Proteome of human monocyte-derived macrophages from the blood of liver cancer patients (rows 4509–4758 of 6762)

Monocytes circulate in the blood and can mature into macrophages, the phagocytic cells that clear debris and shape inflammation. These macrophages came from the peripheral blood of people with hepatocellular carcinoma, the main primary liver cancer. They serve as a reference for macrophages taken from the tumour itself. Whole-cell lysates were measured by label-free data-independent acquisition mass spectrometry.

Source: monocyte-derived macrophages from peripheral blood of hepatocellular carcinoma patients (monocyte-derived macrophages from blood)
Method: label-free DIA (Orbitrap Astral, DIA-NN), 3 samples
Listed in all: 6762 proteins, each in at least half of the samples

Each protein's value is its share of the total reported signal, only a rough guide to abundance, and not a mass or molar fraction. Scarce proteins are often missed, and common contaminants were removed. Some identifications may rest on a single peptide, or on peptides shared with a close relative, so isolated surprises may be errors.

Rank,Symbol,Name,Share (ppm),Found in
4509,HMGN5,High mobility group nucleosome-binding domain-containing protein 5,17,3/3
4510,BROX,BRO1 domain-containing protein BROX,17,3/3
4511,CCDC70,Coiled-coil domain-containing protein 70,17,3/3
4512,OSBPL5,Oxysterol-binding protein-related protein 5,17,3/3
4513,CWF19L1,CWF19-like protein 1,17,3/3
4514,CFDP1,Craniofacial development protein 1,17,3/3
4515,CARD16,Caspase recruitment domain-containing protein 16,17,3/3
4516,STAM2,Signal transducing adapter molecule 2,17,3/3
4517,COL9A2,Collagen alpha-2(IX) chain,17,3/3
4518,A0A0C4DFX4,Snf2 related CREBBP activator protein,17,3/3
4519,GATAD2A,Transcriptional repressor p66-alpha,17,3/3
4520,KDM2B,Lysine-specific demethylase 2B,17,3/3
4521,ZNF622,Cytoplasmic 60S subunit biogenesis factor ZNF622,17,3/3
4522,MEAK7,MTOR-associated protein MEAK7,17,3/3
4523,BAG5,BAG family molecular chaperone regulator 5,17,3/3
4524,GIPC3,PDZ domain-containing protein GIPC3,17,3/3
4525,PLXND1,Plexin-D1,17,3/3
4526,USP10,Ubiquitin carboxyl-terminal hydrolase 10,17,3/3
4527,MTMR6,"Phosphatidylinositol-3,5-bisphosphate 3-phosphatase MTMR6",17,3/3
4528,PRPSAP1,Phosphoribosyl pyrophosphate synthase-associated protein 1,17,3/3
4529,ARRB2,Beta-arrestin-2,17,3/3
4530,COQ3,"Ubiquinone biosynthesis O-methyltransferase, mitochondrial",17,3/3
4531,SORT1,Sortilin,17,3/3
4532,FAM241A,Uncharacterized protein FAM241A,17,3/3
4533,RBM7,RNA-binding protein 7,17,3/3
4534,ZFP42,Zinc finger protein 42 homolog,17,3/3
4535,DNAAF1,Dynein axonemal assembly factor 1,17,3/3
4536,TMA16,Translation machinery-associated protein 16,17,3/3
4537,RMC1,Regulator of MON1-CCZ1 complex,17,3/3
4538,TAF1,Transcription initiation factor TFIID subunit 1,17,3/3
4539,GPT2,Alanine aminotransferase 2,17,3/3
4540,TRIM13,E3 ubiquitin-protein ligase TRIM13,17,3/3
4541,FADD,FAS-associated death domain protein,17,3/3
4542,NRF1,Nuclear respiratory factor 1,17,3/3
4543,POP7,Ribonuclease P protein subunit p20,17,3/3
4544,GPD1L,Glycerol-3-phosphate dehydrogenase 1-like protein,17,3/3
4545,SEPTIN10,Septin-10,17,3/3
4546,WAPL,Wings apart-like protein homolog,17,3/3
4547,CLASRP,CLK4-associating serine/arginine rich protein,17,2/3
4548,CCZ1B,Vacuolar fusion protein CCZ1 homolog B,17,3/3
4549,BCL2L14,Apoptosis facilitator Bcl-2-like protein 14,17,3/3
4550,DUS3L,tRNA-dihydrouridine(47) synthase [NAD(P)(+)]-like,17,3/3
4551,GYPC,Glycophorin-C,17,3/3
4552,NDUFC1,"NADH dehydrogenase [ubiquinone] 1 subunit C1, mitochondrial",17,3/3
4553,FAM219A,Protein FAM219A,17,2/3
4554,SNX14,Sorting nexin-14,17,3/3
4555,DHRS3,Short-chain dehydrogenase/reductase 3,17,3/3
4556,SETD7,Histone-lysine N-methyltransferase SETD7,17,3/3
4557,SHFL,Shiftless antiviral inhibitor of ribosomal frameshifting protein,17,3/3
4558,SAR1B,Small COPII coat GTPase SAR1B,17,3/3
4559,POLRMT,"DNA-directed RNA polymerase, mitochondrial",17,3/3
4560,PCID2,PCI domain-containing protein 2,17,3/3
4561,DHX16,Pre-mRNA-splicing factor ATP-dependent RNA helicase DHX16,17,3/3
4562,UTP11,Probable U3 small nucleolar RNA-associated protein 11,17,3/3
4563,MRAS,Ras-related protein M-Ras,17,3/3
4564,ATL2,Atlastin-2,17,3/3
4565,PTTG1IP,Pituitary tumor-transforming gene 1 protein-interacting protein,17,3/3
4566,BAG1,BAG family molecular chaperone regulator 1,17,3/3
4567,LZTFL1,Leucine zipper transcription factor-like protein 1,17,3/3
4568,TEFM,"Transcription elongation factor, mitochondrial",17,3/3
4569,NDUFAF5,"Arginine-hydroxylase NDUFAF5, mitochondrial",17,3/3
4570,WBP4,WW domain-binding protein 4,17,3/3
4571,ABI2,Abl interactor 2,17,3/3
4572,OSBPL11,Oxysterol-binding protein-related protein 11,17,3/3
4573,SGO2,Shugoshin 2,17,3/3
4574,CD22,B-cell receptor CD22,17,3/3
4575,BRWD3,Bromodomain and WD repeat-containing protein 3,17,3/3
4576,EIF2B1,Translation initiation factor eIF2B subunit alpha,17,3/3
4577,SLC11A2,Solute carrier family 11 member 2,17,3/3
4578,CLCC1,Chloride channel CLIC-like protein 1,17,3/3
4579,SRPX2,Sushi repeat-containing protein SRPX2,17,3/3
4580,CWC22,Pre-mRNA-splicing factor CWC22 homolog,17,3/3
4581,NSUN5,28S rRNA (cytosine-C(5))-methyltransferase,17,3/3
4582,STAMBP,STAM-binding protein,17,3/3
4583,ANAPC10,Anaphase-promoting complex subunit 10,17,3/3
4584,ATAD2B,ATPase family AAA domain-containing protein 2B,17,3/3
4585,HSBP1,Heat shock factor-binding protein 1,17,3/3
4586,MPC1,Mitochondrial pyruvate carrier 1,17,3/3
4587,CLASP1,Cytoplasmic linker associated protein 1,17,3/3
4588,TIMM29,Mitochondrial import inner membrane translocase subunit Tim29,17,3/3
4589,ATPAF1,ATP synthase mitochondrial F1 complex assembly factor 1,17,3/3
4590,GXYLT1,Glucoside xylosyltransferase 1,17,3/3
4591,GFER,FAD-linked sulfhydryl oxidase ALR,17,3/3
4592,MEMO1,Protein MEMO1,17,3/3
4593,TYK2,Tyrosine-protein kinase,17,3/3
4594,CTH,Cystathionine gamma-lyase,17,3/3
4595,GLT8D1,Glycosyltransferase 8 domain-containing protein 1,17,3/3
4596,CLN8,Protein CLN8,17,3/3
4597,PSMD9,26S proteasome non-ATPase regulatory subunit 9,17,3/3
4598,MROH1,Maestro heat-like repeat-containing protein family member 1,17,3/3
4599,PARS2,"Probable proline--tRNA ligase, mitochondrial",17,3/3
4600,APBA2,Amyloid-beta A4 precursor protein-binding family A member 2,17,3/3
4601,ALAS1,"5-aminolevulinate synthase, non-specific, mitochondrial",17,3/3
4602,EP400,E1A-binding protein p400,16,3/3
4603,PPBP,Platelet basic protein,16,3/3
4604,SPRED1,"Sprouty-related, EVH1 domain-containing protein 1",16,3/3
4605,USP4,Ubiquitin carboxyl-terminal hydrolase 4,16,3/3
4606,SLC30A3,Probable proton-coupled zinc antiporter SLC30A3,16,3/3
4607,ATP9A,Probable phospholipid-transporting ATPase IIA,16,3/3
4608,TENT5A,Terminal nucleotidyltransferase 5A,16,3/3
4609,INTS6,Integrator complex subunit 6,16,3/3
4610,TBC1D10B,TBC1 domain family member 10B,16,3/3
4611,B3GALT6,"Beta-1,3-galactosyltransferase 6",16,3/3
4612,SLC12A2,Solute carrier family 12 member 2,16,3/3
4613,COQ8B,"Atypical kinase COQ8B, mitochondrial",16,3/3
4614,CDK5,Cyclin-dependent kinase 5,16,3/3
4615,CABIN1,Calcineurin-binding protein cabin-1,16,3/3
4616,DPYD,Dihydropyrimidine dehydrogenase [NADP(+)],16,3/3
4617,SERPINI1,Neuroserpin,16,3/3
4618,MBD3,Methyl-CpG-binding domain protein 3,16,3/3
4619,C9orf78,Splicing factor C9orf78,16,2/3
4620,CXorf38,Uncharacterized protein CXorf38,16,3/3
4621,MDC1,Mediator of DNA damage checkpoint protein 1,16,3/3
4622,APOBEC3G,DNA dC->dU-editing enzyme APOBEC-3G,16,3/3
4623,ERCC4,DNA repair endonuclease XPF,16,3/3
4624,GMPR2,GMP reductase 2,16,3/3
4625,ACSS1,"Acetyl-coenzyme A synthetase 2-like, mitochondrial",16,3/3
4626,IAH1,Isoamyl acetate-hydrolyzing esterase 1 homolog,16,3/3
4627,SATB1,DNA-binding protein SATB1,16,3/3
4628,CNBP,CCHC-type zinc finger nucleic acid binding protein,16,3/3
4629,RPS4Y2,"Small ribosomal subunit protein eS4, Y isoform 2",16,3/3
4630,LSG1,Large subunit GTPase 1 homolog,16,2/3
4631,DHFR,Dihydrofolate reductase,16,3/3
4632,SLC5A3,Sodium/myo-inositol cotransporter,16,3/3
4633,GNL3L,Guanine nucleotide-binding protein-like 3-like protein,16,3/3
4634,NUDT16L1,Tudor-interacting repair regulator protein,16,3/3
4635,WDR38,WD repeat-containing protein 38,16,3/3
4636,USP11,Ubiquitin carboxyl-terminal hydrolase 11,16,3/3
4637,HSD17B8,(3R)-3-hydroxyacyl-CoA dehydrogenase,16,3/3
4638,MLLT1,Protein ENL,16,3/3
4639,APOB,Apolipoprotein B,16,3/3
4640,DHDDS,Dehydrodolichyl diphosphate synthase complex subunit DHDDS,16,2/3
4641,WDR48,WD repeat-containing protein 48,16,3/3
4642,CD84,SLAM family member 5,16,3/3
4643,CSNK1G3,Casein kinase I isoform gamma-3,16,3/3
4644,WLS,Protein wntless homolog,16,3/3
4645,SORBS1,Sorbin and SH3 domain-containing protein 1,16,3/3
4646,GNMT,Glycine N-methyltransferase,16,3/3
4647,USF2,Upstream stimulatory factor 2,16,3/3
4648,FTO,Alpha-ketoglutarate-dependent dioxygenase FTO,16,3/3
4649,AGPAT4,1-acyl-sn-glycerol-3-phosphate acyltransferase delta,16,3/3
4650,TAF9B,Transcription initiation factor TFIID subunit 9B,16,3/3
4651,BICD2,Protein bicaudal D homolog 2,16,3/3
4652,VIPAS39,Spermatogenesis-defective protein 39 homolog,16,3/3
4653,PLXNA3,Plexin-A3,16,3/3
4654,MED29,Mediator of RNA polymerase II transcription subunit 29,16,3/3
4655,DESI1,Desumoylating isopeptidase 1,16,3/3
4656,CDK2AP1,Cyclin-dependent kinase 2-associated protein 1,16,3/3
4657,CPEB3,Cytoplasmic polyadenylation element-binding protein 3,16,3/3
4658,VLDLR,Very low-density lipoprotein receptor,16,3/3
4659,STRN4,Striatin-4,16,3/3
4660,KMT5C,Histone-lysine N-methyltransferase KMT5C,16,3/3
4661,GLTP,Glycolipid transfer protein,16,3/3
4662,MRPL32,Large ribosomal subunit protein bL32m,16,3/3
4663,RSRC2,Arginine/serine-rich coiled-coil protein 2,16,3/3
4664,L3MBTL3,Lethal(3)malignant brain tumor-like protein 3,16,3/3
4665,SLX9,Ribosome biogenesis protein SLX9 homolog,16,3/3
4666,SLC25A44,Solute carrier family 25 member 44,16,3/3
4667,FAM98A,Family with sequence similarity 98 member A,16,3/3
4668,IMPDH1,Inosine-5'-monophosphate dehydrogenase 1,16,3/3
4669,YRDC,Threonylcarbamoyl-AMP synthase,16,3/3
4670,NIBAN1,Protein Niban 1,16,3/3
4671,GGPS1,Geranylgeranyl pyrophosphate synthase,16,3/3
4672,MIOS,GATOR2 complex protein MIOS,16,3/3
4673,UBE2Z,Ubiquitin-conjugating enzyme E2 Z,16,3/3
4674,GTF2H4,General transcription factor IIH subunit 4,16,3/3
4675,TRIP4,Activating signal cointegrator 1,16,3/3
4676,EHBP1L1,EH domain-binding protein 1-like protein 1,16,3/3
4677,C11orf54,Ester hydrolase C11orf54,16,3/3
4678,PIP4P2,"Type 2 phosphatidylinositol 4,5-bisphosphate 4-phosphatase",16,3/3
4679,SATB2,DNA-binding protein SATB2,16,3/3
4680,UBE3C,Ubiquitin-protein ligase E3C,16,3/3
4681,FAM234B,Protein FAM234B,16,3/3
4682,APOA4,Apolipoprotein A-IV,16,3/3
4683,STING1,Stimulator of interferon genes protein,16,3/3
4684,SEC11C,Signal peptidase complex catalytic subunit SEC11C,16,3/3
4685,PITPNA,Phosphatidylinositol transfer protein alpha isoform,16,3/3
4686,MRPS9,Small ribosomal subunit protein uS9m,16,3/3
4687,PGAP6,Post-GPI attachment to proteins factor 6,16,3/3
4688,DUS2,tRNA-dihydrouridine(20) synthase [NAD(P)+]-like,16,3/3
4689,PUS10,tRNA pseudouridine synthase Pus10,16,3/3
4690,HSPA4L,Heat shock 70 kDa protein 4L,16,3/3
4691,HBS1L,HBS1-like protein,16,3/3
4692,PAM,Peptidyl-glycine alpha-amidating monooxygenase,16,3/3
4693,RUFY3,Protein RUFY3,16,2/3
4694,PYCR3,Pyrroline-5-carboxylate reductase 3,16,3/3
4695,MTG1,Mitochondrial ribosome-associated GTPase 1,16,3/3
4696,PDF,"Peptide deformylase, mitochondrial",16,3/3
4697,WASHC3,WASH complex subunit 3,16,3/3
4698,AAMP,Angio-associated migratory cell protein,16,3/3
4699,JARID2,Protein Jumonji,16,3/3
4700,CLN5,Bis(monoacylglycero)phosphate synthase CLN5,16,3/3
4701,SYF2,Pre-mRNA-splicing factor SYF2,16,3/3
4702,MRPS15,Small ribosomal subunit protein uS15m,16,3/3
4703,RNF169,E3 ubiquitin-protein ligase RNF169,16,3/3
4704,CTNNA2,Catenin alpha-2,16,3/3
4705,BMP1,Bone morphogenetic protein 1,16,3/3
4706,AFDN,"Afadin, adherens junction formation factor",16,3/3
4707,DDA1,DET1- and DDB1-associated protein 1,16,3/3
4708,SLC30A1,Proton-coupled zinc antiporter SLC30A1,16,3/3
4709,IQCB1,IQ calmodulin-binding motif-containing protein 1,16,2/3
4710,GET4,Golgi to ER traffic protein 4 homolog,16,3/3
4711,UGGT2,UDP-glucose:glycoprotein glucosyltransferase 2,16,3/3
4712,CYP20A1,Cytochrome P450 20A1,16,3/3
4713,INPPL1,"Phosphatidylinositol 3,4,5-trisphosphate 5-phosphatase 2",16,3/3
4714,CLIP2,CAP-Gly domain-containing linker protein 2,16,3/3
4715,USP8,Ubiquitin carboxyl-terminal hydrolase 8,16,3/3
4716,PTK2,Focal adhesion kinase 1,16,3/3
4717,NOP53,Ribosome biogenesis protein NOP53,16,3/3
4718,CGAS,Cyclic GMP-AMP synthase,16,3/3
4719,TFDP1,Transcription factor Dp-1,16,2/3
4720,PDK3,"[Pyruvate dehydrogenase (acetyl-transferring)] kinase isozyme 3, mitochondrial",16,3/3
4721,PCYT2,Ethanolamine-phosphate cytidylyltransferase,16,3/3
4722,FMC1,Protein FMC1 homolog,16,3/3
4723,SHROOM3,Protein Shroom3,16,3/3
4724,SUZ12,Polycomb protein SUZ12,16,3/3
4725,MPG,DNA-3-methyladenine glycosylase,16,3/3
4726,E7EVH7,Kinesin light chain,16,3/3
4727,APBA1,Amyloid-beta A4 precursor protein-binding family A member 1,16,3/3
4728,TIA1,Cytotoxic granule associated RNA binding protein TIA1,16,3/3
4729,CRK,Adapter molecule crk,16,3/3
4730,NMD3,60S ribosomal export protein NMD3,16,3/3
4731,TRMT61A,tRNA (adenine(58)-N(1))-methyltransferase catalytic subunit TRMT61A,16,3/3
4732,PPP1R14B,Protein phosphatase 1 regulatory subunit 14B,16,3/3
4733,GTF3C1,General transcription factor 3C polypeptide 1,16,3/3
4734,RSBN1L,Lysine-specific demethylase RSBN1L,15,3/3
4735,PAXBP1,PAX3- and PAX7-binding protein 1,15,3/3
4736,NF2,Merlin,15,3/3
4737,TLE4,Transducin-like enhancer protein 4,15,3/3
4738,GCC2,GRIP and coiled-coil domain containing 2,15,3/3
4739,CMTR1,Cap-specific mRNA (nucleoside-2'-O-)-methyltransferase 1,15,3/3
4740,C8orf33,UPF0488 protein C8orf33,15,3/3
4741,PNMA6F,Paraneoplastic antigen Ma6F,15,3/3
4742,ATRAID,All-trans retinoic acid-induced differentiation factor,15,2/3
4743,AHNAK2,Protein AHNAK2,15,3/3
4744,MYD88,Myeloid differentiation primary response protein MyD88,15,2/3
4745,TTC7A,Tetratricopeptide repeat protein 7A,15,3/3
4746,OR8G5,Olfactory receptor 8G5,15,3/3
4747,ERCC3,General transcription and DNA repair factor IIH helicase/translocase subunit XPB,15,3/3
4748,UAP1,UDP-N-acetylhexosamine pyrophosphorylase,15,3/3
4749,LTV1,Protein LTV1 homolog,15,3/3
4750,GTPBP10,GTP-binding protein 10,15,3/3
4751,TMEM51,Transmembrane protein 51,15,2/3
4752,NCKIPSD,NCK-interacting protein with SH3 domain,15,3/3
4753,PITHD1,PITH domain-containing protein 1,15,3/3
4754,RNF113B,RING finger protein 113B,15,3/3
4755,TXNDC15,Thioredoxin domain-containing protein 15,15,3/3
4756,SLC2A13,Proton myo-inositol cotransporter,15,3/3
4757,STK38L,Serine/threonine-protein kinase 38-like,15,3/3
4758,OTUD4,OTU domain-containing protein 4,15,3/3